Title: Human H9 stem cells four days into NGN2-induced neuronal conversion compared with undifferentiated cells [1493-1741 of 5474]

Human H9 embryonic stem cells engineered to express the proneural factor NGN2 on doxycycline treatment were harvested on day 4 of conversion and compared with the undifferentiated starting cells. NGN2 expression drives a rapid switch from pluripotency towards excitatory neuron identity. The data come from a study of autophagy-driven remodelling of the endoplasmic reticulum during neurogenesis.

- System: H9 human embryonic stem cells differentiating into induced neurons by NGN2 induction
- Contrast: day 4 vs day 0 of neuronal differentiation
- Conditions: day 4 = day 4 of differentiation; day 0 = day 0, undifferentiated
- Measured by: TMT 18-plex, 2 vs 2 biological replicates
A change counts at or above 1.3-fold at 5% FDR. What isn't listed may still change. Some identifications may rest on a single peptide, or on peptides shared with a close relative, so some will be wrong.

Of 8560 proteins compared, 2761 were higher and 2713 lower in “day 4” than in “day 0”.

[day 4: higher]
- TMEM134 – Transmembrane protein 134 | 2.6-fold, 2/2 agree
- MEF2D – Myocyte-specific enhancer factor 2D | 2.6-fold, 2/2 agree
- ZNF658 – Zinc finger protein 658 | 2.6-fold, 2/2 agree
- COLGALT2 – Procollagen galactosyltransferase 2 | 2.6-fold, 2/2 agree
- CCM2 – Cerebral cavernous malformations 2 protein | 2.6-fold, 2/2 agree
- TTC3 – E3 ubiquitin-protein ligase TTC3 | 2.6-fold, 2/2 agree
- CCDC90B – Coiled-coil domain-containing protein 90B, mitochondrial | 2.6-fold, 2/2 agree
- PREPL – Prolyl endopeptidase-like | 2.6-fold, 2/2 agree
- FNDC3A – Fibronectin type-III domain-containing protein 3A | 2.6-fold, 2/2 agree
- FUCA2 – Plasma alpha-L-fucosidase | 2.6-fold, 2/2 agree
- ACTA1 – Actin, alpha skeletal muscle | 2.6-fold, 2/2 agree
- CADPS – Calcium-dependent secretion activator 1 | 2.6-fold, 2/2 agree
- DCK – Deoxycytidine kinase | 2.6-fold, 2/2 agree
- PRKAA2 – 5'-AMP-activated protein kinase catalytic subunit alpha-2 | 2.6-fold, 2/2 agree
- R3HDM2 – R3H domain-containing protein 2 | 2.6-fold, 2/2 agree
- TMEM143 – Transmembrane protein 143 | 2.6-fold, 2/2 agree
- DYNC1I1 – Cytoplasmic dynein 1 intermediate chain 1 | 2.6-fold, 2/2 agree
- AKR7A2 – Aflatoxin B1 aldehyde reductase member 2 | 2.6-fold, 2/2 agree
- SP3 – Transcription factor Sp3 | 2.6-fold, 2/2 agree
- CYB5R1 – NADH-cytochrome b5 reductase 1 | 2.6-fold, 2/2 agree
- PHYKPL – 5-phosphohydroxy-L-lysine phospho-lyase | 2.6-fold, 2/2 agree
- GDAP2 – Ganglioside-induced differentiation-associated protein 2 | 2.6-fold, 2/2 agree
- DNMBP – Dynamin-binding protein | 2.6-fold, 2/2 agree
- C9orf40 – Uncharacterized protein C9orf40 | 2.6-fold, 2/2 agree
- EFNB1 – Ephrin-B1 | 2.6-fold, 2/2 agree
- PNPO – Pyridoxine-5'-phosphate oxidase | 2.6-fold, 2/2 agree
- PELI2 – E3 ubiquitin-protein ligase pellino homolog 2 | 2.6-fold, 2/2 agree
- RFK – Riboflavin kinase | 2.6-fold, 2/2 agree
- QPRT – Nicotinate-nucleotide pyrophosphorylase [carboxylating] | 2.6-fold, 2/2 agree
- ACTB – Isoform of P60709, Actin, cytoplasmic 1 | 2.6-fold, 2/2 agree
- NDUFS5 – NADH dehydrogenase [ubiquinone] iron-sulfur protein 5 | 2.6-fold, 2/2 agree
- MVB12B – Multivesicular body subunit 12B | 2.6-fold, 2/2 agree
- GM2A – Ganglioside GM2 activator | 2.6-fold, 2/2 agree
- CCDC22 – Coiled-coil domain-containing protein 22 | 2.6-fold, 2/2 agree
- GOLM2 – Protein GOLM2 | 2.6-fold, 2/2 agree
- RABL2B – Rab-like protein 2B | 2.6-fold, 2/2 agree
- ORMDL3 – ORM1-like protein 3 | 2.6-fold, 2/2 agree
- THBS4 – Thrombospondin-4 | 2.6-fold, 2/2 agree
- NSF – Vesicle-fusing ATPase | 2.6-fold, 2/2 agree
- SARDH – Sarcosine dehydrogenase, mitochondrial | 2.6-fold, 2/2 agree
- ZFTRAF1 – Zinc finger TRAF-type-containing protein 1 | 2.5-fold, 2/2 agree
- KHNYN – Protein KHNYN | 2.5-fold, 2/2 agree
- VPS36 – Vacuolar protein-sorting-associated protein 36 | 2.5-fold, 2/2 agree
- HAGH – Hydroxyacylglutathione hydrolase, mitochondrial | 2.5-fold, 2/2 agree
- KDM1B – Lysine-specific histone demethylase 2 | 2.5-fold, 2/2 agree
- WASHC3 – WASH complex subunit 3 | 2.5-fold, 2/2 agree
- NID1 – Nidogen-1 | 2.5-fold, 2/2 agree
- NRP1 – Neuropilin-1 | 2.5-fold, 2/2 agree
- LIN7A – Protein lin-7 homolog A | 2.5-fold, 2/2 agree
- GRIK2 – Glutamate receptor ionotropic, kainate 2 | 2.5-fold, 2/2 agree
- DPYSL4 – Dihydropyrimidinase-related protein 4 | 2.5-fold, 2/2 agree
- DDAH2 – Putative hydrolase DDAH2 | 2.5-fold, 2/2 agree
- OXSM – 3-oxoacyl-[acyl-carrier-protein] synthase, mitochondrial | 2.5-fold, 2/2 agree
- TNS1 – Tensin-1 | 2.5-fold, 2/2 agree
- CRYZL1 – Quinone oxidoreductase-like protein 1 | 2.5-fold, 2/2 agree
- CLN3 – Battenin | 2.5-fold, 2/2 agree
- NUCB2 – Nucleobindin-2 | 2.5-fold, 2/2 agree
- NATD1 – Protein NATD1 | 2.5-fold, 2/2 agree
- STXBP5L – Syntaxin-binding protein 5-like | 2.5-fold, 2/2 agree
- DCC – Netrin receptor DCC | 2.5-fold, 2/2 agree
- NEK9 – Serine/threonine-protein kinase Nek9 | 2.5-fold, 2/2 agree
- ABCB10 – ATP-binding cassette sub-family B member 10, mitochondrial | 2.5-fold, 2/2 agree
- MIPOL1 – Mirror-image polydactyly gene 1 protein | 2.5-fold, 2/2 agree
- MTPN – Myotrophin | 2.5-fold, 2/2 agree
- ACHE – Acetylcholinesterase | 2.5-fold, 2/2 agree
- MSI1 – RNA-binding protein Musashi homolog 1 | 2.5-fold, 2/2 agree
- LOXL1 – Lysyl oxidase homolog 1 | 2.5-fold, 2/2 agree
- GRIA2 – Glutamate receptor 2 | 2.5-fold, 2/2 agree
- GID8 – Glucose-induced degradation protein 8 homolog | 2.5-fold, 2/2 agree
- SLC25A35 – Solute carrier family 25 member 35 | 2.5-fold, 2/2 agree
- DYNLL1 – Dynein light chain 1, cytoplasmic | 2.5-fold, 2/2 agree
- KDM4B – Lysine-specific demethylase 4B | 2.5-fold, 2/2 agree
- ANXA6 – Annexin A6 | 2.5-fold, 2/2 agree
- SUGCT – Succinyl-CoA:glutarate CoA-transferase | 2.5-fold, 2/2 agree
- CRELD1 – Protein disulfide isomerase CRELD1 | 2.5-fold, 2/2 agree
- ALDH4A1 – Delta-1-pyrroline-5-carboxylate dehydrogenase, mitochondrial | 2.5-fold, 2/2 agree
- POLH – DNA polymerase eta | 2.5-fold, 2/2 agree
- ERCC4 – DNA repair endonuclease XPF | 2.5-fold, 2/2 agree
- NEFM – Neurofilament medium polypeptide | 2.5-fold, 2/2 agree
- LFNG – Beta-1,3-N-acetylglucosaminyltransferase lunatic fringe | 2.5-fold, 2/2 agree
- H1-0 – Histone H1.0 | 2.5-fold, 2/2 agree
- YOD1 – Ubiquitin thioesterase OTU1 | 2.5-fold, 2/2 agree
- SIX2 – Homeobox protein SIX2 | 2.5-fold, 2/2 agree
- KLHDC10 – Kelch domain-containing protein 10 | 2.5-fold, 2/2 agree
- PCDH9 – Protocadherin-9 | 2.5-fold, 2/2 agree
- TYK2 – Non-receptor tyrosine-protein kinase TYK2 | 2.5-fold, 2/2 agree
- FUT11 – GDP-fucose protein O-fucosyltransferase 4 | 2.5-fold, 2/2 agree
- C11orf24 – Uncharacterized protein C11orf24 | 2.5-fold, 2/2 agree
- RIMS1 – Regulating synaptic membrane exocytosis protein 1 | 2.5-fold, 2/2 agree
- OTUD7A – OTU domain-containing protein 7A | 2.5-fold, 2/2 agree
- VPS37D – Vacuolar protein sorting-associated protein 37D | 2.5-fold, 2/2 agree
- MBD2 – Methyl-CpG-binding domain protein 2 | 2.5-fold, 2/2 agree
- GSDME – Gasdermin-E | 2.5-fold, 2/2 agree
- IFI27L2 – Interferon alpha-inducible protein 27-like protein 2 | 2.5-fold, 2/2 agree
- AGPAT4 – 1-acyl-sn-glycerol-3-phosphate acyltransferase delta | 2.5-fold, 2/2 agree
- CPS1 – Carbamoyl-phosphate synthase [ammonia], mitochondrial | 2.5-fold, 2/2 agree
- PTPN4 – Tyrosine-protein phosphatase non-receptor type 4 | 2.5-fold, 2/2 agree
- INKA1 – PAK4-inhibitor INKA1 | 2.4-fold, 2/2 agree
- ADAM11 – Disintegrin and metalloproteinase domain-containing protein 11 | 2.4-fold, 2/2 agree
- DOCK11 – Dedicator of cytokinesis protein 11 | 2.4-fold, 2/2 agree
- LAMA5 – Laminin subunit alpha-5 | 2.4-fold, 2/2 agree
- GPATCH11 – G patch domain-containing protein 11 | 2.4-fold, 2/2 agree
- PCYOX1L – Prenylcysteine oxidase 1-like | 2.4-fold, 2/2 agree
- SYTL4 – Synaptotagmin-like protein 4 | 2.4-fold, 2/2 agree
- AADAT – Kynurenine/alpha-aminoadipate aminotransferase, mitochondrial | 2.4-fold, 2/2 agree
- NFASC – Neurofascin | 2.4-fold, 2/2 agree
- SPARC – SPARC | 2.4-fold, 2/2 agree
- PSMD9 – 26S proteasome non-ATPase regulatory subunit 9 | 2.4-fold, 2/2 agree
- EVL – Ena/VASP-like protein | 2.4-fold, 2/2 agree
- NUAK1 – NUAK family SNF1-like kinase 1 | 2.4-fold, 2/2 agree
- KATNAL1 – Katanin p60 ATPase-containing subunit A-like 1 | 2.4-fold, 2/2 agree
- ELAC1 – Zinc phosphodiesterase ELAC protein 1 | 2.4-fold, 2/2 agree
- ABHD10 – Palmitoyl-protein thioesterase ABHD10, mitochondrial | 2.4-fold, 2/2 agree
- PIK3C2B – Phosphatidylinositol 4-phosphate 3-kinase C2 domain-containing subunit beta | 2.4-fold, 2/2 agree
- MAP6 – Microtubule-associated protein 6 | 2.4-fold, 2/2 agree
- SPECC1L – Cytospin-A | 2.4-fold, 2/2 agree
- ZNF407 – Zinc finger protein 407 | 2.4-fold, 2/2 agree
- STX12 – Syntaxin-12 | 2.4-fold, 2/2 agree
- WIPF1 – WAS/WASL-interacting protein family member 1 | 2.4-fold, 2/2 agree
- PCGF3 – Polycomb group RING finger protein 3 | 2.4-fold, 2/2 agree
- IGFN1 – Immunoglobulin-like and fibronectin type III domain-containing protein 1 | 2.4-fold, 2/2 agree
- POMT1 – Protein O-mannosyl-transferase 1 | 2.4-fold, 2/2 agree
- SLC49A4 – Solute carrier family 49 member 4 | 2.4-fold, 2/2 agree
- FAT4 – Protocadherin Fat 4 | 2.4-fold, 2/2 agree
- GBE1 – 1,4-alpha-glucan-branching enzyme | 2.4-fold, 2/2 agree

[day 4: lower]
- ECPAS – Proteasome adapter and scaffold protein ECM29 | 2.4-fold, 2/2 agree
- OAT – Ornithine aminotransferase, mitochondrial | 2.4-fold, 2/2 agree
- SLX9 – Ribosome biogenesis protein SLX9 homolog | 2.4-fold, 2/2 agree
- FAM234B – Protein FAM234B | 2.4-fold, 2/2 agree
- AGGF1 – Angiogenic factor with G patch and FHA domains 1 | 2.4-fold, 2/2 agree
- ANK3 – Ankyrin-3 | 2.4-fold, 2/2 agree
- SMTN – Smoothelin | 2.4-fold, 2/2 agree
- TMEM209 – Transmembrane protein 209 | 2.4-fold, 2/2 agree
- AURKAIP1 – Small ribosomal subunit protein mS38 | 2.4-fold, 2/2 agree
- DNAJC15 – DnaJ homolog subfamily C member 15 | 2.4-fold, 2/2 agree
- UTP6 – U3 small nucleolar RNA-associated protein 6 homolog | 2.4-fold, 2/2 agree
- PSIP1 – PC4 and SFRS1-interacting protein | 2.4-fold, 2/2 agree
- THEMIS2 – Protein THEMIS2 | 2.4-fold, 2/2 agree
- RPF2 – Ribosome production factor 2 homolog | 2.4-fold, 2/2 agree
- FGFR1 – Fibroblast growth factor receptor 1 | 2.4-fold, 2/2 agree
- GNL3L – Guanine nucleotide-binding protein-like 3-like protein | 2.4-fold, 2/2 agree
- MTARC2 – Mitochondrial amidoxime reducing component 2 | 2.4-fold, 2/2 agree
- PUS1 – Pseudouridylate synthase 1 homolog | 2.4-fold, 2/2 agree
- HERC5 – E3 ISG15--protein ligase HERC5 | 2.4-fold, 2/2 agree
- PWWP2A – PWWP domain-containing protein 2A | 2.4-fold, 2/2 agree
- RFC1 – Replication factor C subunit 1 | 2.4-fold, 2/2 agree
- PACSIN3 – Protein kinase C and casein kinase substrate in neurons protein 3 | 2.4-fold, 2/2 agree
- RPL38 – Large ribosomal subunit protein eL38 | 2.4-fold, 2/2 agree
- NOP9 – Nucleolar protein 9 | 2.4-fold, 2/2 agree
- ARHGEF10 – Rho guanine nucleotide exchange factor 10 | 2.4-fold, 2/2 agree
- TERF1 – Telomeric repeat-binding factor 1 | 2.4-fold, 2/2 agree
- WDR59 – GATOR2 complex protein WDR59 | 2.4-fold, 2/2 agree
- KIF1A – Kinesin-like protein KIF1A | 2.4-fold, 2/2 agree
- CEP55 – Centrosomal protein of 55 kDa | 2.4-fold, 2/2 agree
- FBXO5 – F-box only protein 5 | 2.4-fold, 2/2 agree
- MYO1E – Unconventional myosin-Ie | 2.4-fold, 2/2 agree
- NUP85 – Nuclear pore complex protein Nup85 | 2.4-fold, 2/2 agree
- BCOR – BCL-6 corepressor | 2.4-fold, 2/2 agree
- TFDP1 – Transcription factor Dp-1 | 2.4-fold, 2/2 agree
- CYB5A – Cytochrome b5 | 2.4-fold, 2/2 agree
- REST – RE1-silencing transcription factor | 2.4-fold, 2/2 agree
- ADNP2 – Activity-dependent neuroprotector homeobox protein 2 | 2.4-fold, 2/2 agree
- KIF11 – Kinesin-like protein KIF11 | 2.4-fold, 2/2 agree
- FSAF1 – 40S small subunit processome assembly factor 1 | 2.4-fold, 2/2 agree
- BSG – Basigin | 2.4-fold, 2/2 agree
- PLS3 – Plastin-3 | 2.4-fold, 2/2 agree
- BTF3 – Transcription factor BTF3 | 2.4-fold, 2/2 agree
- RPL22 – Large ribosomal subunit protein eL22 | 2.4-fold, 2/2 agree
- RPL9 – Large ribosomal subunit protein uL6 | 2.4-fold, 2/2 agree
- CYB5R2 – NADH-cytochrome b5 reductase 2 | 2.4-fold, 2/2 agree
- CCNL2 – Cyclin-L2 | 2.4-fold, 2/2 agree
- PDF – Peptide deformylase, mitochondrial | 2.4-fold, 2/2 agree
- MCL1 – Induced myeloid leukemia cell differentiation protein Mcl-1 | 2.4-fold, 2/2 agree
- STX6 – Syntaxin-6 | 2.4-fold, 2/2 agree
- SPTLC2 – Serine palmitoyltransferase 2 | 2.3-fold, 2/2 agree
- PCDH18 – Protocadherin-18 | 2.3-fold, 2/2 agree
- PLTP – Phospholipid transfer protein | 2.3-fold, 2/2 agree
- LSG1 – Large subunit GTPase 1 homolog | 2.3-fold, 2/2 agree
- NUP188 – Nucleoporin NUP188 | 2.3-fold, 2/2 agree
- SYT2 – Synaptotagmin-2 | 2.3-fold, 2/2 agree
- SYNGR1 – Synaptogyrin-1 | 2.3-fold, 2/2 agree
- TKT – Transketolase | 2.3-fold, 2/2 agree
- METAP2 – Methionine aminopeptidase 2 | 2.3-fold, 2/2 agree
- CEP43 – Centrosomal protein 43 | 2.3-fold, 2/2 agree
- AASS – Alpha-aminoadipic semialdehyde synthase, mitochondrial | 2.3-fold, 2/2 agree
- ATAD3B – ATPase family AAA domain-containing protein 3B | 2.3-fold, 2/2 agree
- SDAD1 – Protein SDA1 homolog | 2.3-fold, 2/2 agree
- LSR – Lipolysis-stimulated lipoprotein receptor | 2.3-fold, 2/2 agree
- ZNF195 – Zinc finger protein 195 | 2.3-fold, 2/2 agree
- NQO2 – Ribosyldihydronicotinamide dehydrogenase [quinone] | 2.3-fold, 2/2 agree
- MYSM1 – Deubiquitinase MYSM1 | 2.3-fold, 2/2 agree
- MGAT1 – Alpha-1,3-mannosyl-glycoprotein 2-beta-N-acetylglucosaminyltransferase | 2.3-fold, 2/2 agree
- WWP2 – NEDD4-like E3 ubiquitin-protein ligase WWP2 | 2.3-fold, 2/2 agree
- FAU – Ubiquitin-like FUBI-ribosomal protein eS30 fusion protein | 2.3-fold, 2/2 agree
- PDSS1 – All trans-polyprenyl-diphosphate synthase PDSS1 | 2.3-fold, 2/2 agree
- CAMSAP3 – Calmodulin-regulated spectrin-associated protein 3 | 2.3-fold, 2/2 agree
- KIAA0586 – Protein TALPID3 | 2.3-fold, 2/2 agree
- CCDC86 – Coiled-coil domain-containing protein 86 | 2.3-fold, 2/2 agree
- ZNF616 – Zinc finger protein 616 | 2.3-fold, 2/2 agree
- CYP27A1 – Sterol 26-hydroxylase, mitochondrial | 2.3-fold, 2/2 agree
- ERICH1 – Glutamate-rich protein 1 | 2.3-fold, 2/2 agree
- TRUB2 – Pseudouridylate synthase TRUB2, mitochondrial | 2.3-fold, 2/2 agree
- RYR2 – Ryanodine receptor 2 | 2.3-fold, 2/2 agree
- DCLK1 – Serine/threonine-protein kinase DCLK1 | 2.3-fold, 2/2 agree
- GPX8 – Probable glutathione peroxidase 8 | 2.3-fold, 2/2 agree
- TRIM56 – E3 ubiquitin-protein ligase TRIM56 | 2.3-fold, 2/2 agree
- U2SURP – U2 snRNP-associated SURP motif-containing protein | 2.3-fold, 2/2 agree
- NUP205 – Nuclear pore complex protein Nup205 | 2.3-fold, 2/2 agree
- NFXL1 – NF-X1-type zinc finger protein NFXL1 | 2.3-fold, 2/2 agree
- PTPN12 – Tyrosine-protein phosphatase non-receptor type 12 | 2.3-fold, 2/2 agree
- PPFIBP2 – Liprin-beta-2 | 2.3-fold, 2/2 agree
- MIDEAS – Mitotic deacetylase-associated SANT domain protein | 2.3-fold, 2/2 agree
- LSM1 – U6 snRNA-associated Sm-like protein LSm1 | 2.3-fold, 2/2 agree
- DIRAS1 – GTP-binding protein Di-Ras1 | 2.3-fold, 2/2 agree
- IPMK – Inositol polyphosphate multikinase | 2.3-fold, 2/2 agree
- ARHGEF9 – Rho guanine nucleotide exchange factor 9 | 2.3-fold, 2/2 agree
- KATNAL2 – Katanin p60 ATPase-containing subunit A-like 2 | 2.3-fold, 2/2 agree
- LMCD1 – LIM and cysteine-rich domains protein 1 | 2.3-fold, 2/2 agree
- TRDMT1 – tRNA (cytosine(38)-C(5))-methyltransferase | 2.3-fold, 2/2 agree
- PDCD2 – Programmed cell death protein 2 | 2.3-fold, 2/2 agree
- HOOK2 – Protein Hook homolog 2 | 2.3-fold, 2/2 agree
- IDH1 – Isocitrate dehydrogenase [NADP] cytoplasmic | 2.3-fold, 2/2 agree
- IPPK – Inositol-pentakisphosphate 2-kinase | 2.3-fold, 2/2 agree
- EPB41L4B – Band 4.1-like protein 4B | 2.3-fold, 2/2 agree
- C12orf60 – Uncharacterized protein C12orf60 | 2.3-fold, 2/2 agree
- DUSP23 – Dual specificity protein phosphatase 23 | 2.3-fold, 2/2 agree
- H4C1 – Histone H4 | 2.3-fold, 2/2 agree
- KLHL4 – Kelch-like protein 4 | 2.3-fold, 2/2 agree
- GFPT1 – Glutamine--fructose-6-phosphate aminotransferase [isomerizing] 1 | 2.3-fold, 2/2 agree
- EIF2S3 – Eukaryotic translation initiation factor 2 subunit 3 | 2.3-fold, 2/2 agree
- TMEM131L – Transmembrane protein 131-like | 2.3-fold, 2/2 agree
- RBMXL1 – RNA binding motif protein, X-linked-like-1 | 2.3-fold, 2/2 agree
- MFSD3 – Major facilitator superfamily domain-containing protein 3 | 2.3-fold, 2/2 agree
- ETS1 – Protein C-ets-1 | 2.3-fold, 2/2 agree
- DOCK2 – Dedicator of cytokinesis protein 2 | 2.3-fold, 2/2 agree
- AHCTF1 – Protein ELYS | 2.3-fold, 2/2 agree
- FTSJ3 – pre-rRNA 2'-O-ribose RNA methyltransferase FTSJ3 | 2.3-fold, 2/2 agree
- CARMIL1 – F-actin-uncapping protein LRRC16A | 2.3-fold, 2/2 agree
- SPEG – Striated muscle preferentially expressed protein kinase | 2.3-fold, 2/2 agree
- MTHFD1L – Monofunctional C1-tetrahydrofolate synthase, mitochondrial | 2.3-fold, 2/2 agree
- AUH – Methylglutaconyl-CoA hydratase, mitochondrial | 2.3-fold, 2/2 agree
- WDR36 – WD repeat-containing protein 36 | 2.3-fold, 2/2 agree
- NOVA2 – RNA-binding protein Nova-2 | 2.3-fold, 2/2 agree
- CAD – Multifunctional protein CAD | 2.3-fold, 2/2 agree
- WDR12 – Ribosome biogenesis protein WDR12 | 2.3-fold, 2/2 agree
- FTH1 – Ferritin heavy chain | 2.3-fold, 2/2 agree
- SLC38A5 – Sodium-coupled neutral amino acid transporter 5 | 2.3-fold, 2/2 agree
- BRIX1 – Ribosome biogenesis protein BRX1 homolog | 2.3-fold, 2/2 agree
- DNAJB12 – DnaJ homolog subfamily B member 12 | 2.3-fold, 2/2 agree